## BCL2L1 (Bcl-2-like protein 1) in Homo sapiens (entries 1 to 220 of 441)

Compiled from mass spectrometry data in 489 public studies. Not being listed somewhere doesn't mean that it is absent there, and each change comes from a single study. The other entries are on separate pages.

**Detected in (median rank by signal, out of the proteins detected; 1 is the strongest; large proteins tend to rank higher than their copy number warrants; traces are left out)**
* imBMEP-A cells — no. 230 of 3500 (1 study)
* jejunal enteroids — no. 610 of 6700 (1 study)
* IMR-90 cells — no. 800 of 7500 (1 study)
* myotubes — no. 840 of 4800 (1 study)
* AGS cells — no. 870 of 5300 (3 studies, 780 to 3600)
* bone marrow reticulocytes — no. 540 of 1700 (1 study)
* HEL cells — no. 1100 of 5500 (1 study)
* HepaRG cells — no. 810 of 2400 (1 study)
* EGI-1 cells — no. 1300 of 5800 (1 study)
* A431 cells — no. 1600 of 7900 (3 studies, 1500 to 3200)
* SW480 cells — no. 1600 of 7400 (6 studies, 1100 to 2900)
* PC-3 cells — no. 1600 of 6600 (8 studies, middle half 1300 to 2800)
* HMC3 cells — no. 1900 of 8100 (2 studies, 1800 to 1900)
* CD4+ CAR-T cells — no. 1500 of 5100 (1 study)
* SW1990 cells — no. 1800 of 7000 (1 study)
* GP2d cells — no. 1900 of 6700 (1 study)
* germinal vesicle oocytes — no. 1900 of 6000 (1 study)
* MM.1S cells — no. 1800 of 5400 (7 studies, 1500 to 3700)
* mature monocyte-derived dendritic cells — no. 1500 of 3800 (1 study)
* VL-17A cells — no. 2000 of 6100 (1 study)
* HT-29 cells — no. 2300 of 8300 (4 studies, 2100 to 3100)
* proximal tubular epithelial cells — no. 2000 of 6400 (1 study)
* iPSC-derived dopaminergic neurons — no. 2400 of 8800 (1 study)
* aortic smooth muscle cells — no. 1900 of 5300 (1 study)
* bile duct — no. 1700 of 4600 (1 study)
* Hs 766T cells — no. 1200 of 2100 (1 study)
* NCI-H292 cells — no. 2000 of 6000 (1 study)
* patient-derived tumoroids — no. 2100 of 6600 (1 study)
* mature monocyte-derived dendritic cells (Homo sapiens with human herpesvirus 1) — no. 1600 of 3800 (1 study)
* blood — no. 1500 of 3400 (1 study)
* amniotic fluid cells — no. 1400 of 2700 (1 study)
* monocyte-derived mature dendritic cells — no. 1700 of 3900 (1 study)
* LX-2 cells — no. 2300 of 7300 (2 studies, 1300 to 3300)
* lung adenocarcinoma cells — no. 2300 of 7100 (2 studies, 2000 to 2500)
* 2-cell embryo — no. 2200 of 6100 (1 study)
* cancer cell lines — no. 2200 of 6600 (1 study)
* peripheral blood mononuclear cells — no. 2200 of 6500 (2 studies, 1700 to 2800)
* fibroblasts — no. 1900 of 4700 (3 studies, 1600 to 2700)
* blood platelets — no. 1400 of 2600 (2 studies, 1200 to 1600)
* Ramos cells — no. 2300 of 6600 (3 studies, 1200 to 3200)
* HCT-15 cells — no. 2200 of 5900 (2 studies, 1300 to 3000)
* neurons — no. 2100 of 5800 (1 study)
* EBC-1 cells — no. 2000 of 5000 (2 studies, 1800 to 2200)
* monocyte-derived mature dendritic cells (Homo sapiens with Human alphaherpesvirus 1) — no. 1800 of 3900 (1 study)
* mature monocyte-derived dendritic cells (Homo sapiens with human herpesvirus 2) — no. 1700 of 3800 (1 study)
* double-positive cells — no. 2200 of 5800 (1 study)
* hepatocyte-like cells — no. 1600 of 3300 (1 study)
* MDA-MB-231-LM2 cells — no. 2100 of 5600 (1 study)
* A549 cells (Homo sapiens with Influenza B virus) — no. 2100 of 5300 (1 study)
* HepG2 cells — no. 2300 of 6400 (18 studies, middle half 1800 to 2800)
* CD4+ T cells — no. 2500 of 7700 (2 studies, 2000 to 3100)
* A549 cells — no. 2400 of 6900 (21 studies, middle half 1800 to 2900)
* monocyte-derived mature dendritic cells (Homo sapiens with Human alphaherpesvirus 2) — no. 1800 of 3900 (1 study)
* induced hepatocytes — no. 2200 of 5900 (1 study)
* coronary artery endothelial cells — no. 2000 of 4800 (2 studies, 1900 to 2200)
* A549 cells (Homo sapiens with Influenza A virus) — no. 2700 of 8600 (3 studies, 1800 to 3400)
* Huh7 cells — no. 2500 of 7300 (8 studies, middle half 1900 to 2700)
* SW1463 cells — no. 2800 of 8600 (1 study)
* prostate cancer organoids — no. 2500 of 7100 (1 study)
* skin fibroblasts — no. 2500 of 6700 (2 studies, 1600 to 3400)
* HPAF-II cells — no. 1800 of 3400 (2 studies, 970 to 2600)
* bronchoalveolar lavage fluid — no. 2100 of 4600 (1 study)
* NCI-H660 cells — no. 3000 of 9500 (1 study)
* KURAMOCHI cells — no. 2200 of 5100 (1 study)
* SW620 cells — no. 2500 of 6800 (3 studies, 2000 to 3400)
* glioblastoma stem cells — no. 1500 of 2500 (1 study)
* lung endothelial cells — no. 2800 of 8500 (1 study)
* Calu-3 cells — no. 2700 of 7400 (2 studies, 2400 to 2900)
* BLM cells — no. 2700 of 7700 (1 study)
* skin organoid epidermis — no. 2600 of 7100 (1 study)
* MEG-01 cells — no. 2700 of 7300 (2 studies, 2400 to 3000)
* valve interstitial cells — no. 2700 of 7600 (1 study)
* OE19 cells — no. 1800 of 3200 (1 study)
* left ventricle — no. 2500 of 6200 (3 studies, 2400 to 4000)
* monocyte-derived macrophages — no. 2400 of 5800 (2 studies, 2300 to 2500)
* KM12C cells — no. 2600 of 6800 (1 study)
* DU145 cells — no. 2500 of 6200 (2 studies, 1900 to 3000)
* dermal microvascular endothelial cells — no. 2600 of 6700 (2 studies, 1500 to 3600)
* endothelial colony forming cells — no. 2900 of 8300 (1 study)
* CD8+ T cells — no. 1700 of 2900 (1 study)
* pancreas — no. 2300 of 5400 (2 studies, 1800 to 2800)
* coronary artery smooth muscle cells — no. 2000 of 3800 (1 study)
* LM2 cells — no. 2700 of 7400 (1 study)
* H460 cells — no. 2600 of 6500 (1 study)
* bronchial epithelial cells — no. 2000 of 3700 (1 study)
* mesenchymal stem cells — no. 2600 of 6300 (1 study)
* iPSC-derived midbrain dopaminergic neurons — no. 2700 of 6800 (2 studies, 1800 to 3600)
* Calu-3 cells (Homo sapiens with Severe acute respiratory syndrome coronavirus 2) — no. 2800 of 7400 (3 studies, 2500 to 3500)
* OE33 cells — no. 2400 of 5500 (1 study)
* cardiac endothelial cells — no. 3000 of 8400 (1 study)
* left ventricle myocardium — no. 1700 of 2800 (1 study)
* induced neurons — no. 3100 of 8700 (2 studies, 2500 to 3700)
* luminal progenitor cells — no. 2500 of 5800 (1 study)
* H441 cells — no. 2900 of 7600 (3 studies, 1400 to 3500)
* AsPC-1 cells — no. 2700 of 6700 (1 study)
* MDA-MB-231 cells — no. 2300 of 4700 (26 studies, middle half 1800 to 2600)
* T cells — no. 2100 of 4100 (4 studies, 1700 to 2600)
* PEO1 cells — no. 2700 of 6300 (1 study)
* kidney endothelial cells — no. 3100 of 8500 (1 study)
* pancreatic islets — no. 2800 of 6900 (1 study)
* colon cancer cells — no. 2600 of 6100 (1 study)
* medulloblastoma tumor — no. 3100 of 8300 (1 study)
* colorectal cancer organoids — no. 2700 of 6200 (1 study)
* stratum corneum — no. 2000 of 3500 (1 study)
* HUVEC-CS cells — no. 2600 of 5900 (1 study)
* VCaP cells — no. 2700 of 6300 (2 studies, 2000 to 3400)
* SNU-C5 cells (Homo sapiens with Escherichia coli) — no. 3300 of 9100 (1 study)
* COR-L24 cells — no. 3200 of 8500 (1 study)
* Caco-2 cells — no. 2400 of 4900 (6 studies, 1500 to 4400)
* blood outgrowth endothelial cells — no. 3200 of 8300 (1 study)
* SiHa cells (Homo sapiens with Human papillomavirus type 16) — no. 2200 of 3900 (1 study)
* RC-K8 cells — no. 3100 of 7800 (1 study)
* Huh7 cells (Homo sapiens with Severe acute respiratory syndrome coronavirus 2) — no. 2300 of 4200 (1 study)
* skull — no. 2500 of 5100 (1 study)
* hCMEC/D3 cells — no. 2600 of 5500 (2 studies, 1300 to 3800)
* pancreatic duct-like organoids — no. 2500 of 5200 (2 studies, 2300 to 2700)
* WaGa cells (Homo sapiens with Merkel cell polyomavirus) — no. 2200 of 4000 (1 study)
* Caco-2 cells (Homo sapiens with Severe acute respiratory syndrome coronavirus 2) — no. 2400 of 4900 (3 studies, 2300 to 2700)
* HCT116 cells — no. 2800 of 6500 (16 studies, middle half 2500 to 4000)
* DKFZ-BT40 cells — no. 2600 of 5600 (1 study)
* pancreatic ductal adenocarcinoma xenograft (Homo sapiens with Mus musculus) — no. 1900 of 2800 (1 study)
* DLD-1 cells — no. 3400 of 8900 (3 studies, 2800 to 3600)
* SNU-C5 cells — no. 3200 of 8000 (1 study)
* OVCAR-3 cells — no. 3100 of 7300 (3 studies, 1300 to 3900)
* OKF6/TERT1 cells — no. 2300 of 4100 (1 study)
* HUVEC — no. 3300 of 8500 (3 studies, 2200 to 3900)
* K562 cells — no. 2800 of 6200 (18 studies, middle half 2400 to 3300)
* SUM159PT cells — no. 2700 of 5600 (3 studies, 2600 to 3700)
* CD8+ CAR-T cells — no. 2900 of 6400 (1 study)
* H1299 cells — no. 3100 of 7500 (2 studies, 2500 to 3700)
* MIA PaCa-2 cells — no. 3000 of 6800 (3 studies, 2400 to 3400)
* NIH:OVCAR-3 cells — no. 2600 of 4900 (1 study)
* substantia nigra — no. 2600 of 5200 (1 study)
* primary hepatocytes — no. 2700 of 5400 (2 studies, 2200 to 3200)
* aortic endothelial cells — no. 3400 of 8600 (1 study)
* A549 cells (Homo sapiens with Severe acute respiratory syndrome coronavirus 2) — no. 2800 of 6000 (2 studies)
* jejunal mucosa — no. 2900 of 6400 (1 study)
* prostate cancer cells — no. 3400 of 8400 (2 studies, 3100 to 3600)
* T47D cells — no. 2800 of 5700 (4 studies, 2400 to 3500)
* cancer-associated fibroblasts — no. 3000 of 6700 (2 studies, 2900 to 3100)
* iPSC-derived cardiomyocytes — no. 3400 of 8500 (2 studies, 2900 to 4000)
* low-grade serous ovarian carcinoma cell lines — no. 2800 of 5500 (1 study)
* KGN cells — no. 2400 of 4200 (2 studies, 2400 to 2500)
* brain endothelial cells — no. 3400 of 8500 (1 study)
* LUHMES cells — no. 2600 of 4700 (2 studies, 2100 to 3000)
* liver endothelial cells — no. 3400 of 8400 (1 study)
* ABC-1 cells — no. 2200 of 3300 (1 study)
* enteroids — no. 3000 of 6300 (1 study)
* iPSC-derived astrocytes — no. 3100 of 6800 (3 studies, 2300 to 3800)
* Panc-1 cells — no. 3200 of 7200 (4 studies, 1400 to 4600)
* RPMI-8226 cells — no. 3000 of 6200 (2 studies, 2800 to 3200)
* kidney — no. 2600 of 4500 (1 study)
* placenta barrier model — no. 3200 of 7000 (1 study)
* NCI-H1975 cells — no. 3400 of 7900 (1 study)
* MFM223 and MDA-MB-231 cells — no. 3200 of 6900 (1 study)
* liver sinusoidal endothelial cells — no. 3200 of 6800 (1 study)
* EA.hy926 cells — no. 3400 of 7900 (2 studies, 3300 to 3600)
* vertebra — no. 2900 of 5700 (1 study)
* myocardium — no. 3000 of 6000 (1 study)
* DKFZ-BT66 cells — no. 2900 of 5700 (1 study)
* ARPE-19 cells — no. 3200 of 6600 (2 studies, 2700 to 3600)
* NCI-H2030 cells — no. 3100 of 6200 (1 study)
* cultured cancer cells — no. 3600 of 8300 (1 study)
* U2OS cells — no. 3200 of 6700 (10 studies, middle half 2500 to 3600)
* astrocytes — no. 2700 of 4800 (2 studies, 2500 to 2900)
* SK-MEL-147 cells — no. 3500 of 8000 (1 study)
* glioblastoma cells — no. 3400 of 7200 (3 studies, 3000 to 3500)
* MCF10A cells — no. 3300 of 6800 (4 studies, 2000 to 4600)
* hTERT RPE-1 cells — no. 3500 of 7800 (2 studies, 3400 to 3600)
* SW48 cells — no. 2300 of 3400 (1 study)
* LNCaP cells — no. 3500 of 7700 (2 studies, 3400 to 3500)
* astrocytes (Homo sapiens with Severe acute respiratory syndrome coronavirus 2) — no. 3000 of 5600 (1 study)
* SK-HEP-1 cells — no. 2400 of 3600 (1 study)
* JHOC-5 cells — no. 3300 of 6900 (2 studies)
* astrocytes (Homo sapiens with Human immunodeficiency virus 1 with Severe acute respiratory syndrome coronavirus 2) — no. 3000 of 5600 (1 study)
* nasal epithelium ALI culture — no. 2600 of 4300 (1 study)
* colorectal tumor — no. 4000 of 10000 (1 study)
* HepAD38 cells — no. 2700 of 4400 (1 study)
* A549 cells (Homo sapiens with Human adenovirus C serotype 5) — no. 3000 of 5600 (1 study)
* ChiPS4 cells — no. 2600 of 3900 (1 study)
* nasal epithelium ALI culture (Homo sapiens with Severe acute respiratory syndrome coronavirus 2) — no. 2700 of 4300 (1 study)
* A549-ACE2 cells (Homo sapiens with Severe acute respiratory syndrome-related coronavirus) — no. 2800 of 4800 (1 study)
* SET-2 cells — no. 3200 of 5900 (1 study)
* T24 cells — no. 3300 of 6400 (2 studies, 2000 to 4600)
* liver — no. 3200 of 5800 (6 studies, 1600 to 5400)
* keratinocytes — no. 2700 of 4300 (3 studies, 2000 to 2900)
* hepatocytes — no. 2800 of 4500 (1 study)
* interventricular septum — no. 3100 of 5400 (1 study)
* ovarian tumor — no. 3800 of 8100 (2 studies, 3100 to 4500)
* neural stem cells — no. 3800 of 8400 (2 studies, 3200 to 4500)
* GAMG cells — no. 3500 of 7000 (2 studies, 2800 to 4200)
* neural progenitor cells — no. 3400 of 6500 (2 studies, 2800 to 4000)
* cardiac organoids — no. 3400 of 6600 (1 study)
* lung — no. 3900 of 8800 (3 studies, 3700 to 5300)
* cerebral organoids — no. 3600 of 7200 (4 studies, 1100 to 4700)
* MOLT-4 cells — no. 3300 of 6100 (1 study)
* pluripotent stem cells — no. 3200 of 5600 (1 study)
* brain microvascular endothelial cells — no. 3200 of 5900 (2 studies, 2700 to 3800)
* BT-474 cells — no. 3200 of 5800 (4 studies, 2700 to 3600)
* telencephalic organoids — no. 3300 of 5900 (1 study)
* iPSC-derived macrophages — no. 3100 of 5300 (3 studies, 1900 to 3600)
* pancreatic stellate cells — no. 2800 of 4200 (1 study)
* SU.86.86 cells — no. 3800 of 7900 (1 study)
* gingival fibroblasts (Homo sapiens with Human alphaherpesvirus 1) — no. 3100 of 5200 (1 study)
* LS1034 cells — no. 3900 of 7900 (1 study)
* dermal fibroblasts — no. 3100 of 5000 (3 studies, 1700 to 3900)
* HEL92.1.7 cells — no. 3300 of 5800 (1 study)
* bone marrow plasma cells — no. 3400 of 5900 (1 study)
* ovarian clear cell carcinoma cells — no. 3400 of 6100 (1 study)
* melanoma — no. 3700 of 7300 (1 study)
* exocrine pancreas — no. 3300 of 5800 (2 studies, 2900 to 3700)
* glioma stem cells — no. 4000 of 8500 (2 studies, 1100 to 7000)
* PSN1 cells — no. 4200 of 8900 (1 study)
* SK-OV-3 cells — no. 3100 of 4900 (2 studies, 3000 to 3100)
* N/TERT-1 keratinocytes — no. 3700 of 6900 (1 study)
* breast tumor — no. 3100 of 4900 (3 studies, 2100 to 3500)
* anterior lens capsule — no. 3300 of 5500 (1 study)
* OVSAHO cells — no. 3100 of 5000 (1 study)
* medulloblastoma — no. 3900 of 7700 (2 studies, 3000 to 4800)
* KM12SM cells — no. 3700 of 6700 (1 study)